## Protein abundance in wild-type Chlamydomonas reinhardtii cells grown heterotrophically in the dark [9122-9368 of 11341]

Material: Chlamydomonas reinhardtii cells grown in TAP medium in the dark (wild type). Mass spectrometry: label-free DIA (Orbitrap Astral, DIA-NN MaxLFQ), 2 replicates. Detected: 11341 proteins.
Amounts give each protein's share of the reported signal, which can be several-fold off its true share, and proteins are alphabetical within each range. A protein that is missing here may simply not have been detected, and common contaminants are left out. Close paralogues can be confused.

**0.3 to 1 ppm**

| gene | name |
| --- | --- |
| CHLRE_01g001350v5 | ABC transporter domain-containing protein |
| CHLRE_01g003450v5 | Heterogeneous nuclear ribonucleoprotein Q acidic domain-containing protein |
| CHLRE_01g003516v5 | Uncharacterized protein |
| CHLRE_01g003950v5 | TmcB/TmcC TPR repeats domain-containing protein |
| CHLRE_01g007350v5 | Uncharacterized protein |
| CHLRE_01g013200v5 | Uncharacterized protein |
| CHLRE_01g014450v5 | Uncharacterized protein |
| CHLRE_01g018150v5 | Uncharacterized protein |
| CHLRE_01g020650v5 | Uncharacterized protein |
| CHLRE_01g021550v5 | phytol kinase |
| CHLRE_01g022550v5 | Uncharacterized protein |
| CHLRE_01g023800v5 | Uncharacterized protein |
| CHLRE_01g025050v5 | GATA-type domain-containing protein |
| CHLRE_01g035700v5 | Uncharacterized protein |
| CHLRE_01g036250v5 | Protein kinase domain-containing protein |
| CHLRE_01g038050v5 | histidine kinase |
| CHLRE_01g040900v5 | Uncharacterized protein |
| CHLRE_01g041850v5 | Uncharacterized protein |
| CHLRE_01g043850v5 | Protein kinase domain-containing protein |
| CHLRE_01g045650v5 | Uncharacterized protein |
| CHLRE_01g047218v5 | Uncharacterized protein |
| CHLRE_01g050500v5 | Pentacotripeptide-repeat region of PRORP domain-containing protein |
| CHLRE_01g053300v5 | Agmatine deiminase |
| CHLRE_01g059982v5 | Uncharacterized protein |
| CHLRE_02g074550v5 | Uncharacterized protein |
| CHLRE_02g080300v5 | Mediator of RNA polymerase II transcription subunit 13 |
| CHLRE_02g080750v5 | Uncharacterized protein |
| CHLRE_02g081500v5 | Uncharacterized protein |
| CHLRE_02g082950v5 | Nucleotide-diphospho-sugar transferase domain-containing protein |
| CHLRE_02g083400v5 | DUF1308 domain-containing protein |
| CHLRE_02g083935v5 | Uncharacterized protein |
| CHLRE_02g085600v5 | Serine hydrolase domain-containing protein |
| CHLRE_02g088950v5 | Uncharacterized protein |
| CHLRE_02g091400v5 | AAA+ ATPase domain-containing protein |
| CHLRE_02g095090v5 | Methyltransferase domain-containing protein |
| CHLRE_02g096050v5 | Sugar fermentation stimulation protein C-terminal domain-containing protein |
| CHLRE_02g098550v5 | Protein kinase domain-containing protein |
| CHLRE_02g098750v5 | Cyclic nucleotide-binding domain-containing protein |
| CHLRE_02g109800v5 | FAD dependent oxidoreductase domain-containing protein |
| CHLRE_02g111950v5 | Protein kinase domain-containing protein |
| CHLRE_02g112200v5 | Ion transport domain-containing protein |
| CHLRE_02g115300v5 | Amino acid transporter transmembrane domain-containing protein |
| CHLRE_02g141806v5 | Protein kinase domain-containing protein |
| CHLRE_02g145300v5 | RNA polymerase II subunit A C-terminal domain phosphatase SSU72 |
| CHLRE_02g146450v5 | Guanylate cyclase domain-containing protein |
| CHLRE_03g144124v5 | Uncharacterized protein |
| CHLRE_03g144184v5 | Uncharacterized protein |
| CHLRE_03g144284v5 | BTB domain-containing protein |
| CHLRE_03g144364v5 | Uncharacterized protein |
| CHLRE_03g153306v5 | Uncharacterized protein |
| CHLRE_03g155500v5 | Uncharacterized protein |
| CHLRE_03g169450v5 | Uncharacterized protein |
| CHLRE_03g170300v5 | Uncharacterized protein |
| CHLRE_03g173750v5 | Uncharacterized protein |
| CHLRE_03g179000v5 | Uncharacterized protein |
| CHLRE_03g184200v5 | Uncharacterized protein |
| CHLRE_03g187850v5 | Uncharacterized protein |
| CHLRE_03g191300v5 | Uncharacterized protein |
| CHLRE_03g194050v5 | Ankyrin repeat domain-containing protein |
| CHLRE_03g196651v5 | ERCC1-like central domain-containing protein |
| CHLRE_03g198050v5 | START domain-containing protein |
| CHLRE_03g201200v5 | Uncharacterized protein |
| CHLRE_03g208161v5 | Uncharacterized protein |
| CHLRE_03g209953v5 | AP2/ERF domain-containing protein |
| CHLRE_03g210625v5 | Uncharacterized protein |
| CHLRE_04g212600v5 | Uncharacterized protein |
| CHLRE_04g214850v5 | Uncharacterized protein |
| CHLRE_04g221200v5 | Myb-like domain-containing protein |
| CHLRE_04g232502v5 | Uncharacterized protein |
| CHLRE_04g233202v5 | Uncharacterized protein |
| CHLRE_05g232850v5 | Putative copper chaperone Cox17 |
| CHLRE_05g240225v5 | Peptidase M43 pregnancy-associated plasma-A domain-containing protein |
| CHLRE_05g243802v5 | Uncharacterized protein |
| CHLRE_05g245500v5 | Heterokaryon incompatibility domain-containing protein |
| CHLRE_05g245700v5 | Heterokaryon incompatibility domain-containing protein |
| CHLRE_06g251250v5 | histidine kinase |
| CHLRE_06g255050v5 | Uncharacterized protein |
| CHLRE_06g266100v5 | Protein kinase domain-containing protein |
| CHLRE_06g267800v5 | Mitochondrial carrier protein |
| CHLRE_06g269400v5 | Uncharacterized protein |
| CHLRE_06g270850v5 | SNF2 super family |
| CHLRE_06g276100v5 | Uncharacterized protein |
| CHLRE_06g277600v5 | Uncharacterized protein |
| CHLRE_06g278145v5 | Uncharacterized protein |
| CHLRE_06g278164v5 | Peptidase M11 gametolysin domain-containing protein |
| CHLRE_06g278171v5 | Uncharacterized protein |
| CHLRE_06g278216v5 | SET domain-containing protein |
| CHLRE_06g278247v5 | RAP domain-containing protein |
| CHLRE_06g278850v5 | Meiotic nuclear division protein 1 homolog |
| CHLRE_06g280700v5 | CBF1-interacting co-repressor CIR N-terminal domain-containing protein |
| CHLRE_06g281200v5 | Calponin-homology (CH) domain-containing protein |
| CHLRE_06g283700v5 | MYND-type domain-containing protein |
| CHLRE_06g286500v5 | Uncharacterized protein |
| CHLRE_06g295550v5 | Cupin type-1 domain-containing protein |
| CHLRE_06g298050v5 | Aminoglycoside phosphotransferase domain-containing protein |
| CHLRE_06g301500v5 | Fork-head domain-containing protein |
| CHLRE_06g303183v5 | Uncharacterized protein |
| CHLRE_06g305550v5 | RING-type domain-containing protein |
| CHLRE_06g310850v5 | ABC transporter domain-containing protein |
| CHLRE_06g311400v5 | ERCC4 domain-containing protein |
| CHLRE_07g313100v5 | Uncharacterized protein |
| CHLRE_07g314000v5 | Uncharacterized protein |
| CHLRE_07g318900v5 | J domain-containing protein |
| CHLRE_07g321900v5 | Metallo-beta-lactamase domain-containing protein |
| CHLRE_07g322850v5 | Uncharacterized protein |
| CHLRE_07g323850v5 | FCP1 homology domain-containing protein |
| CHLRE_07g325101v5 | DUF218 domain-containing protein |
| CHLRE_07g325729v5 | Uncharacterized protein |
| CHLRE_07g328600v5 | Uncharacterized protein |
| CHLRE_07g334650v5 | RanBP-type and C3HC4-type zinc finger-containing protein 1 |
| CHLRE_07g341350v5 | Polycystin cation channel PKD1/PKD2 domain-containing protein |
| CHLRE_07g341952v5 | BTB domain-containing protein |
| CHLRE_07g344450v5 | Uncharacterized protein |
| CHLRE_07g346600v5 | Uncharacterized protein |
| CHLRE_07g347700v5 | Nonsense-mediated mRNA decay factor SMG8 |
| CHLRE_07g350550v5 | Endonuclease/exonuclease/phosphatase domain-containing protein |
| CHLRE_07g350900v5 | RING-type domain-containing protein |
| CHLRE_07g353650v5 | Uncharacterized protein |
| CHLRE_07g354550v5 | N-acetyltransferase domain-containing protein |
| CHLRE_07g354650v5 | Cyclic nucleotide-binding domain-containing protein |
| CHLRE_07g356200v5 | Uncharacterized protein |
| CHLRE_08g358554v5 | protein-tyrosine-phosphatase |
| CHLRE_08g367050v5 | Uncharacterized protein |
| CHLRE_08g377050v5 | Phosphatidylinositol-specific phospholipase C X domain-containing protein |
| CHLRE_08g377300v5 | Diacylglycerol O-acyltransferase |
| CHLRE_08g378450v5 | GATA-type domain-containing protein |
| CHLRE_08g379550v5 | Major facilitator superfamily (MFS) profile domain-containing protein |
| CHLRE_08g380700v5 | Uncharacterized protein |
| CHLRE_08g384500v5 | DUF1826 domain-containing protein |
| CHLRE_08g385150v5 | Uncharacterized protein |
| CHLRE_09g392250v5 | OTU domain-containing protein |
| CHLRE_09g393250v5 | Probable sodium/metabolite cotransporter BASS4, chloroplastic |
| CHLRE_09g393750v5 | J domain-containing protein |
| CHLRE_09g394991v5 | Pherophorin domain-containing protein |
| CHLRE_09g395658v5 | cyclin-dependent kinase |
| CHLRE_09g396150v5 | SGNH hydrolase-type esterase domain-containing protein |
| CHLRE_09g396200v5 | ZP domain-containing protein |
| CHLRE_09g397950v5 | Actin-related protein 2/3 complex subunit 3 |
| CHLRE_09g398150v5 | protein-tyrosine-phosphatase |
| CHLRE_09g399812v5 | Uncharacterized protein |
| CHLRE_09g399910v5 | Uncharacterized protein |
| CHLRE_09g400150v5 | Uncharacterized protein |
| CHLRE_09g402108v5 | Piezo non-specific cation channel R-Ras-binding domain-containing protein |
| CHLRE_09g407450v5 | Uncharacterized protein |
| CHLRE_09g410000v5 | Embryonic stem cell-specific 5-hydroxymethylcytosine-binding protein |
| CHLRE_09g411500v5 | Inosine/uridine-preferring nucleoside hydrolase domain-containing protein |
| CHLRE_09g412400v5 | Uncharacterized protein |
| CHLRE_09g412850v5 | Uncharacterized protein |
| CHLRE_09g414150v5 | Glycosyl transferase CAP10 domain-containing protein |
| CHLRE_09g414550v5 | Sulfotransferase |
| CHLRE_10g425000v5 | Protein kinase domain-containing protein |
| CHLRE_10g427950v5 | Guanylate cyclase domain-containing protein |
| CHLRE_10g440000v5 | Uncharacterized protein |
| CHLRE_10g440200v5 | Structural maintenance of chromosomes protein 5 |
| CHLRE_10g446050v5 | Glycosyltransferase family 92 protein |
| CHLRE_10g446850v5 | JmjC domain-containing protein |
| CHLRE_10g457900v5 | Uncharacterized protein |
| CHLRE_10g460300v5 | Phosphoglycerate mutase |
| CHLRE_10g460466v5 | Uncharacterized protein |
| CHLRE_10g462200v5 | protein acetyllysine N-acetyltransferase |
| CHLRE_10g464450v5 | BTB domain-containing protein |
| CHLRE_11g467528v5 | Ion transport domain-containing protein |
| CHLRE_11g467637v5 | UBA domain-containing protein |
| CHLRE_11g467650v5 | Uncharacterized protein |
| CHLRE_11g469750v5 | Uncharacterized protein |
| CHLRE_11g479300v5 | SNF2 super family |
| CHLRE_11g480000v5 | CUE domain-containing protein |
| CHLRE_12g495955v5 | Reverse transcriptase domain-containing protein |
| CHLRE_12g519850v5 | Kinetochore protein Spc24 |
| CHLRE_12g527950v5 | Glycosyl transferase family 28 C-terminal domain-containing protein |
| CHLRE_12g534050v5 | Uncharacterized protein |
| CHLRE_12g535150v5 | Uncharacterized protein |
| CHLRE_12g537950v5 | Uncharacterized protein |
| CHLRE_12g541211v5 | Protein kinase domain-containing protein |
| CHLRE_12g542700v5 | Uncharacterized protein |
| CHLRE_12g542750v5 | Uncharacterized protein |
| CHLRE_12g546200v5 | Peptidase S54 rhomboid domain-containing protein |
| CHLRE_12g546452v5 | Glycosyl transferase CAP10 domain-containing protein |
| CHLRE_12g551501v5 | Uncharacterized protein |
| CHLRE_12g552400v5 | Nucleotide-diphospho-sugar transferase domain-containing protein |
| CHLRE_12g556000v5 | Extracellular polypeptide Ecp88 |
| CHLRE_12g557350v5 | Rieske domain-containing protein |
| CHLRE_12g561050v5 | EGF-like domain-containing protein |
| CHLRE_13g567150v5 | Uncharacterized protein |
| CHLRE_13g567200v5 | Protein kinase domain-containing protein |
| CHLRE_13g575400v5 | Uncharacterized protein |
| CHLRE_13g581050v5 | Glycosyl transferase CAP10 domain-containing protein |
| CHLRE_13g583217v5 | N-acetyltransferase domain-containing protein |
| CHLRE_13g585550v5 | Phosphatidic acid phosphatase type 2/haloperoxidase domain-containing protein |
| CHLRE_13g602400v5 | Kinesin-like protein KIN-8B |
| CHLRE_14g608750v5 | EamA domain-containing protein |
| CHLRE_14g611552v5 | Fungal lipase-type domain-containing protein |
| CHLRE_14g613652v5 | Uncharacterized protein |
| CHLRE_14g616200v5 | GPI mannosyltransferase 1 |
| CHLRE_14g616900v5 | ABC transmembrane type-1 domain-containing protein |
| CHLRE_14g617700v5 | Phosphodiesterase |
| CHLRE_14g618100v5 | Uncharacterized protein |
| CHLRE_14g623350v5 | Uncharacterized protein |
| CHLRE_14g623700v5 | RAP domain-containing protein |
| CHLRE_14g625150v5 | Phosphoglycerate mutase-like protein |
| CHLRE_14g628200v5 | Protein kinase domain-containing protein |
| CHLRE_14g629960v5 | glutathione gamma-glutamylcysteinyltransferase |
| CHLRE_14g633350v5 | SET domain-containing protein |
| CHLRE_14g633900v5 | FAD/NAD(P)-binding domain-containing protein |
| CHLRE_15g641950v5 | DUF4485 domain-containing protein |
| CHLRE_16g649550v5 | Uncharacterized protein |
| CHLRE_16g656000v5 | F-box domain-containing protein |
| CHLRE_16g666250v5 | Sugar phosphate transporter domain-containing protein |
| CHLRE_16g668750v5 | Uncharacterized protein |
| CHLRE_16g672400v5 | Myb-like domain-containing protein |
| CHLRE_16g672500v5 | Spindle and kinetochore-associated protein 1 |
| CHLRE_16g676300v5 | Protein kinase domain-containing protein |
| CHLRE_16g681750v5 | Calcium-transporting ATPase |
| CHLRE_16g684450v5 | Protein kinase domain-containing protein |
| CHLRE_16g686002v5 | MYND-type domain-containing protein |
| CHLRE_16g687600v5 | Uncharacterized protein |
| CHLRE_16g690150v5 | Alpha-1,3-glucosyltransferase |
| CHLRE_16g692116v5 | Major facilitator superfamily (MFS) profile domain-containing protein |
| CHLRE_16g692902v5 | Anaphase-promoting complex subunit 4 WD40 domain-containing protein |
| CHLRE_17g702700v5 | Sugar phosphate transporter domain-containing protein |
| CHLRE_17g704650v5 | Uncharacterized protein |
| CHLRE_17g709900v5 | Protein kinase domain-containing protein |
| CHLRE_17g710850v5 | Sugar phosphate transporter domain-containing protein |
| CHLRE_17g712050v5 | Glycosyltransferase family 92 protein |
| CHLRE_17g716200v5 | Ubiquitin-like domain-containing protein |
| CHLRE_17g717200v5 | TatD related DNase |
| CHLRE_17g717300v5 | Uncharacterized protein |
| CHLRE_17g718300v5 | Uncharacterized protein |
| CHLRE_17g720300v5 | Leucine-rich repeat-containing N-terminal plant-type domain-containing protein |
| CHLRE_17g721000v5 | ABC transporter domain-containing protein |
| CHLRE_17g732802v5 | Fumarylacetoacetase |
| CHLRE_17g739050v5 | Uncharacterized protein |
| CHLRE_17g739150v5 | PDZ domain-containing protein |
| CHLRE_17g739201v5 | Uncharacterized protein |
| CHLRE_17g740510v5 | Uncharacterized protein |
| CHLRE_17g742000v5 | Uncharacterized protein |
| CHLRE_17g742150v5 | Uncharacterized protein |
| CHLRE_26g756897v5 | RING-type domain-containing protein |
| Cre02.g800261_4532.1.p |  |
| Cre08.g800948_4532.1.p |  |
| Cre09.g801082_4532.1.p |  |
| Cre10.g801142_4532.1.p |  |
| Cre15.g801791_4532.1.p |  |
| Cre15.g801854_4532.1.p |  |
| Cre16.g801910_4532.1.p |  |
| Cre17.g802126_4532.1.p |  |
| Cre34.g802205_4532.1.p |  |